**CDK5RAP3 protein homolog (At5g06830) in Arabidopsis thaliana [Q9FG23]**

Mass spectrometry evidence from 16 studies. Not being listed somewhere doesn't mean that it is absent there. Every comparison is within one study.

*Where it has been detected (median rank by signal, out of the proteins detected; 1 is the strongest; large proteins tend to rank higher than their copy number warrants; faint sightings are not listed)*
• seed — #2500 of 7800 (1 study)
• dry seed — #1800 of 2800 (1 study)
• mature pollen — #2100 of 3700 (1 study)
• root — #2800 of 5700 (4 studies, 1700 to 3300)
• seedling — #2800 of 5400 (4 studies, 2000 to 3300)
• cell suspension culture — #2600 of 4800 (1 study)
• leaf — #2700 of 4300 (1 study)
• whole plant — #5500 of 8400 (2 studies, 4300 to 6700)

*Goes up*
• pNHP1 line vs wild type [leaves of 28-day-old Arabidopsis thaliana plants]: 7.8x (n=3)
• pNHP2 line vs wild type [leaves of 28-day-old Arabidopsis thaliana plants]: 4x (n=3)
• nitrogen starvation vs control with nitrogen, in atg5 knockout [Arabidopsis thaliana plants]: 1.6x (n=4)

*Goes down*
• carbon starvation vs control with carbon [Arabidopsis thaliana Col-0 plants]: 1.9x (n=4)
• carbon starvation vs control with carbon, in atg5 knockout [Arabidopsis thaliana plants]: 2.4x (n=4)
• carbon starvation vs control with carbon, in atg7 knockout [Arabidopsis thaliana plants]: 2.3x (n=4)
• carbon starvation vs control with carbon, in atg8 nine-gene mutant [Arabidopsis thaliana plants]: 1.8x (n=4)